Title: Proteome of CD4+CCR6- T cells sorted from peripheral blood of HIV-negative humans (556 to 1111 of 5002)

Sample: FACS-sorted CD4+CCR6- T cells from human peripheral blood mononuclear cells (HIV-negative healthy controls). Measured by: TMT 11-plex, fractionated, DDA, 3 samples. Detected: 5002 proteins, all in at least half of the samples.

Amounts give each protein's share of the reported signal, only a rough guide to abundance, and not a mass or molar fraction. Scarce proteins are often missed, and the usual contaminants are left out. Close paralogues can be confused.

SRP9: 0.041%; VAV1: 0.041%; SH3BGRL3: 0.041%; XRN2: 0.041%; POLR2A: 0.041%; AARS1: 0.041%; LMAN2: 0.041%; AKR1A1: 0.041%; RHOG: 0.041%; S100A6: 0.041%; SYNE1: 0.041%; PSMA5: 0.04%; NSF: 0.04%; DPYSL2: 0.04%; TPP2: 0.04%; DOCK11: 0.04%; ERAP2: 0.04%; CPNE3: 0.04%; ATP2A3: 0.04%; MACF1: 0.04%; TCERG1: 0.04%; PSMB1: 0.04%; RASAL3: 0.04%; SSRP1: 0.04%; CAT: 0.04%; CPNE4: 0.039%.
HINT1: 0.039%; SUCLG1: 0.039%; VARS1: 0.039%; GATD3B: 0.039%; NDUFV1: 0.039%; TRA2B: 0.039%; SNU13: 0.039%; PSMC2: 0.039%; ERO1A: 0.039%; RAD23B: 0.039%; B2M: 0.039%; EIF4A2: 0.039%; UPF1: 0.038%; EIF4A1: 0.038%; THRAP3: 0.038%; PML: 0.038%; DDX23: 0.038%; STRAP: 0.038%; SEPTIN1: 0.038%; AK3: 0.038%; ZC3HAV1: 0.038%; OTUB1: 0.038%; ERH: 0.038%; EFHD2: 0.038%; PRKAR2A: 0.038%; RNASET2: 0.038%.
TMOD3: 0.038%; RPL23: 0.038%; FKBP3: 0.038%; UQCRC2: 0.038%; UBE2I: 0.038%; GZMA: 0.038%; GIMAP1: 0.038%; LONP1: 0.037%; TOR1AIP1: 0.037%; RPL10: 0.037%; MYL12B: 0.037%; ESD: 0.037%; PYGB: 0.037%; DNAJC9: 0.036%; PDHA1: 0.036%; RAP1B: 0.036%; TMX1: 0.036%; SRSF7: 0.036%; ARCN1: 0.036%; PSMC6: 0.036%; DOK2: 0.036%; RPL38: 0.036%; GRAP2: 0.036%; NDUFS2: 0.036%; ITGB3: 0.036%; BIN2: 0.036%.
PAXX: 0.036%; PDS5B: 0.036%; PIK3R1: 0.036%; PTK2B: 0.035%; OXCT1: 0.035%; DPP4: 0.035%; ATP5PB: 0.035%; ELAVL1: 0.035%; GLG1: 0.035%; PSMD1: 0.035%; PCMT1: 0.035%; CTSB: 0.035%; DDX21: 0.035%; PPP1R12A: 0.034%; HNRNPAB: 0.034%; RPL11: 0.034%; RAB14: 0.034%; GPX4: 0.034%; DNAJB1: 0.034%; GLS: 0.034%; DDOST: 0.034%; EPB41: 0.034%; OAS3: 0.034%; DDX6: 0.034%; PSMD11: 0.034%; WAS: 0.034%.
HMOX2: 0.034%; CAPG: 0.034%; RPA2: 0.034%; PSMB2: 0.034%; RPL36: 0.034%; GSPT1: 0.034%; AP2B1: 0.034%; NCKAP1L: 0.033%; RPS17: 0.033%; IST1: 0.033%; SNRNP70: 0.033%; H2AZ2: 0.033%; EEF1B2: 0.033%; TSN: 0.033%; SLC25A20: 0.033%; BLVRA: 0.033%; CRYZ: 0.033%; ABCE1: 0.033%; SNX2: 0.033%; SERPINB6: 0.033%; GRK2: 0.033%; RAD50: 0.033%; ACAP1: 0.032%; SNRPA1: 0.032%; KCNAB2: 0.032%; FGA: 0.032%.
SACM1L: 0.032%; NDUFA9: 0.032%; EML2: 0.032%; VPS13C: 0.032%; IARS1: 0.032%; RPS20: 0.032%; YWHAH: 0.032%; SRP72: 0.032%; RIGI: 0.032%; GALM: 0.032%; GTF2I: 0.032%; UFL1: 0.032%; EIF3E: 0.032%; DLST: 0.032%; PCNA: 0.032%; ADSL: 0.031%; OSTF1: 0.031%; GMFG: 0.031%; SUCLA2: 0.031%; CD48: 0.031%; ANXA4: 0.031%; IMPDH2: 0.031%; RSL1D1: 0.031%; CSTB: 0.031%; CSRP1: 0.031%; CD247: 0.031%.
ANP32E: 0.031%; RPL12: 0.031%; GLYR1: 0.031%; PSMD14: 0.031%; PPBP: 0.031%; PREP: 0.031%; ATP5PF: 0.031%; ADD3: 0.031%; CAD: 0.031%; NASP: 0.031%; ARHGAP4: 0.031%; BIN1: 0.031%; PSMD4: 0.03%; CARS1: 0.03%; HMGA1: 0.03%; ARF3: 0.03%; HLA-C: 0.03%; DBI: 0.03%; TWF2: 0.03%; TBCA: 0.03%; ADD1: 0.03%; CD47: 0.03%; PDS5A: 0.03%; DPP3: 0.03%; CCAR1: 0.03%; USO1: 0.03%.
PRPF6: 0.03%; TAP1: 0.03%; ACADM: 0.03%; ME2: 0.03%; PSMC5: 0.029%; COL1A1: 0.029%; PGLS: 0.029%; SLC25A5: 0.029%; GARS1: 0.029%; ESYT2: 0.029%; CASP1: 0.029%; GART: 0.029%; PSMD6: 0.029%; MAPRE2: 0.029%; STAT3: 0.029%; DLAT: 0.029%; CPNE1: 0.029%; MNDA: 0.029%; OAS2: 0.029%; RO60: 0.029%; NUDT21: 0.029%; TUBB4B: 0.029%; FKBP4: 0.029%; PSMC4: 0.029%; RPL31: 0.029%; PACS1: 0.029%.
PAICS: 0.029%; HNRNPH3: 0.029%; CBR1: 0.029%; PSMB8: 0.029%; AAK1: 0.028%; KHDRBS1: 0.028%; WARS1: 0.028%; THYN1: 0.028%; HEXB: 0.028%; GBP2: 0.028%; CDC5L: 0.028%; SIN3A: 0.028%; PSMA2: 0.028%; TAP2: 0.028%; ARHGAP30: 0.028%; NAGK: 0.028%; NAPA: 0.028%; RTRAF: 0.028%; PIK3CD: 0.028%; GIMAP5: 0.028%; TPT1: 0.028%; CACYBP: 0.028%; NUP98: 0.028%; RBM39: 0.028%; PSMC1: 0.028%; TXN: 0.028%.
APEH: 0.028%; EIF4G1: 0.028%; RPN2: 0.028%; GRHPR: 0.028%; BAZ1B: 0.028%; PDAP1: 0.028%; TRIM25: 0.028%; EML3: 0.028%; ABCF1: 0.028%; GSS: 0.028%; RPL19: 0.027%; IDH1: 0.027%; CBX5: 0.027%; NSUN2: 0.027%; IPO5: 0.027%; RPS14: 0.027%; CD2AP: 0.027%; U2AF2: 0.027%; RPL22: 0.027%; IGF2R: 0.027%; RPS24: 0.027%; RBM25: 0.027%; SNX6: 0.027%; GIMAP7: 0.027%; POLR2B: 0.027%; SAFB: 0.027%.
LUC7L2: 0.027%; SUPT5H: 0.027%; PPP1R18: 0.027%; TMED10: 0.026%; ARHGAP1: 0.026%; SEC22B: 0.026%; NUP205: 0.026%; FAM120A: 0.026%; NAP1L4: 0.026%; LARS1: 0.026%; U2AF1L5: 0.026%; THBS1: 0.026%; RNPEP: 0.026%; TMA7: 0.026%; HNRNPH1: 0.026%; ALYREF: 0.026%; SBDS: 0.026%; RANGAP1: 0.026%; SNX1: 0.026%; U2SURP: 0.026%; NFATC2: 0.026%; LPXN: 0.026%; VPS35: 0.026%; SART1: 0.026%; NEK9: 0.026%; CMAS: 0.026%.
CPSF6: 0.026%; MAGOH: 0.025%; DCTN1: 0.025%; CHD4: 0.025%; COX6B1: 0.025%; TMEM43: 0.025%; ATP6V1A: 0.025%; CSE1L: 0.025%; CELF2: 0.025%; DDX24: 0.025%; RPS21: 0.025%; MPO: 0.025%; BZW1: 0.025%; HPRT1: 0.025%; EIF3G: 0.025%; PRPF40A: 0.025%; CZIB: 0.025%; SMARCC2: 0.025%; LANCL1: 0.025%; MTDH: 0.025%; CMPK1: 0.025%; H1-0: 0.025%; EIF4B: 0.025%; SLC25A11: 0.025%; UBR4: 0.025%; EIF3I: 0.025%.
NUP153: 0.025%; PURA: 0.025%; SON: 0.025%; CD4: 0.025%; BACC1: 0.025%; SRRM2: 0.025%; NDUFB10: 0.024%; ADA: 0.024%; MANF: 0.024%; RCC1: 0.024%; PLCG1: 0.024%; DCTN2: 0.024%; PIP4K2A: 0.024%; MAPK1: 0.024%; ARHGEF6: 0.024%; GYG1: 0.024%; USP9X: 0.024%; UQCRB: 0.024%; AIMP1: 0.024%; THEMIS: 0.024%; PSMB4: 0.024%; EIF2S2: 0.024%; SRP68: 0.024%; PKN1: 0.024%; LETM1: 0.024%; STK38: 0.024%.
RAE1: 0.024%; F13A1: 0.024%; ZRANB2: 0.024%; NUDC: 0.024%; PITPNB: 0.024%; PCYOX1: 0.024%; HUWE1: 0.024%; ABHD10: 0.024%; CYC1: 0.023%; WDR44: 0.023%; IMPA1: 0.023%; ACP1: 0.023%; GBP5: 0.023%; GNB1: 0.023%; NME2: 0.023%; RGS10: 0.023%; TARS1: 0.023%; BUB3: 0.023%; MARS1: 0.023%; LRRC47: 0.023%; NAA15: 0.023%; PPP6C: 0.023%; ELOB: 0.023%; PBDC1: 0.023%; DYNLL2: 0.023%; SLC25A12: 0.023%.
OSBP: 0.023%; CAB39: 0.023%; SNW1: 0.023%; RAB27A: 0.023%; PSMD5: 0.023%; NAT10: 0.023%; RASA3: 0.023%; GAR1: 0.023%; VBP1: 0.023%; SPCS2: 0.023%; PRKAR1A: 0.023%; PSPC1: 0.023%; CGGBP1: 0.023%; ATP1B3: 0.023%; RPS15: 0.023%; SRSF9: 0.023%; FGB: 0.023%; PXN: 0.023%; KIF5B: 0.023%; IDH3B: 0.023%; HSPH1: 0.023%; CORO1C: 0.023%; PABPN1: 0.023%; COX7C: 0.022%; ATL3: 0.022%; AP2A1: 0.022%.
ATP5MK: 0.022%; PDCD10: 0.022%; COPS4: 0.022%; ATP2A2: 0.022%; H3Y2: 0.022%; CKAP5: 0.022%; SFXN1: 0.022%; CTSC: 0.022%; CRKL: 0.022%; IGHG1: 0.022%; PLPBP: 0.022%; MTAP: 0.022%; IGFBP2: 0.022%; CHMP4B: 0.022%; XPNPEP1: 0.022%; ADK: 0.022%; PNN: 0.022%; DDX42: 0.022%; CD5: 0.022%; CTBP1: 0.022%; CSNK2A1: 0.022%; GNB2: 0.022%; CTSS: 0.022%; NSFL1C: 0.022%; PCNP: 0.022%; GIMAP8: 0.022%.
NFKB2: 0.022%; GLIPR2: 0.022%; MYDGF: 0.022%; DHRS7: 0.022%; MX2: 0.021%; PDCD6: 0.021%; PSMB9: 0.021%; SELENOH: 0.021%; CAPZA2: 0.021%; EIF3M: 0.021%; AGL: 0.021%; NACA: 0.021%; ARF6: 0.021%; PSMD12: 0.021%; SCP2: 0.021%; SKAP1: 0.021%; TBCB: 0.021%; STOM: 0.021%; DPYD: 0.021%; CHCHD3: 0.021%; DCPS: 0.021%; BOLA2: 0.021%; RPS23: 0.021%; GNA13: 0.021%; ZNF512: 0.021%; PEPD: 0.021%.
H1-4: 0.021%; UBLCP1: 0.021%; OLA1: 0.021%; NDUFA8: 0.021%; ABHD14B: 0.02%; CAMK4: 0.02%; SNRNP40: 0.02%; NUTF2: 0.02%; TYMP: 0.02%; YBX1: 0.02%; AFG3L2: 0.02%; RPL34: 0.02%; CLINT1: 0.02%; ALOX5AP: 0.02%; LRBA: 0.02%; SEC13: 0.02%; TOMM70: 0.02%; VAPA: 0.02%; VPS4B: 0.02%; LIMS1: 0.02%; LYPLA2: 0.02%; USP47: 0.02%; SRSF5: 0.02%; PDCD11: 0.02%; CDV3: 0.02%; LSM6: 0.02%.
NUP155: 0.02%; SBF1: 0.02%; WBP11: 0.02%; SEC24C: 0.02%; C1QBP: 0.02%; RCSD1: 0.02%; SCFD1: 0.02%; TBC1D10C: 0.02%; TAPBP: 0.02%; NUCB1: 0.02%; CYB5R3: 0.02%; DPP7: 0.02%; GZMK: 0.02%; HLA-A: 0.02%; FEN1: 0.02%; AKAP13: 0.02%; AP1B1: 0.02%; PACSIN2: 0.02%; DAZAP1: 0.02%; SF1: 0.02%; ALDH6A1: 0.019%; CHORDC1: 0.019%; DRG1: 0.019%; RAB1B: 0.019%; LHPP: 0.019%; PITRM1: 0.019%.
MX1: 0.019%; MOGS: 0.019%; ABRACL: 0.019%; GCDH: 0.019%; CBX1: 0.019%; GPD2: 0.019%; PCBP2: 0.019%; TSNAX: 0.019%; CUL3: 0.019%; WDR37: 0.019%; PTPN1: 0.019%; MAP2K1: 0.019%; DTX3L: 0.019%; HDAC1: 0.019%; OSBPL8: 0.019%; CNOT1: 0.019%; TMED9: 0.019%; NDUFS3: 0.019%; STMN1: 0.019%; ACTL6A: 0.019%; CLIP1: 0.019%; NIPSNAP1: 0.019%; CD3E: 0.019%; NDUFA7: 0.019%; CRLF3: 0.019%; SRP14: 0.019%.
ICAM3: 0.019%; ETHE1: 0.019%; COPE: 0.019%; NUP214: 0.019%; CYFIP2: 0.019%; DNPEP: 0.019%; PDCD5: 0.018%; EIF3H: 0.018%; FABP5: 0.018%; FLOT2: 0.018%; TTLL12: 0.018%; COX7A2: 0.018%; GNPDA1: 0.018%; AP1G1: 0.018%; TAF15: 0.018%; STIM1: 0.018%; FHL1: 0.018%; CPT1A: 0.018%; COPS2: 0.018%; STRN: 0.018%; PRF1: 0.018%; AMPD2: 0.018%; THEM4: 0.018%; MESD: 0.018%; CTCF: 0.018%; NAMPT: 0.018%.
AGK: 0.018%; STXBP2: 0.018%; RPRD1B: 0.018%; HSD17B4: 0.018%; TIMM9: 0.018%; NDUFA6: 0.018%; NDUFC2: 0.018%; CHTOP: 0.018%; PRPF4: 0.018%; CHERP: 0.018%.